Caenorhabditis elegans CELE_F19C7.2 – Serine protease K12H4.7 [Q19589]

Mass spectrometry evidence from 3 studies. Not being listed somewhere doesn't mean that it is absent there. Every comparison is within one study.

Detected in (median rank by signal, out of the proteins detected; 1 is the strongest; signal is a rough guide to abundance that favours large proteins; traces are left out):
• intestine  no. 1300 of 2100 (1 study)
• young adult  no. 3700 of 5400 (1 study)

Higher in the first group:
• 200 µg/mL silica nanoparticles vs water mock control [whole 4-day-old adult Caenorhabditis elegans EG1285 unc-47p::GFP GABAergic reporter worms]: quantified only in silica NPs (n=6)

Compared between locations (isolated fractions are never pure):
• gonad vs intestine, single-worm tissue [Caenorhabditis elegans]: quantified only in intestine, 1 worm (n=6)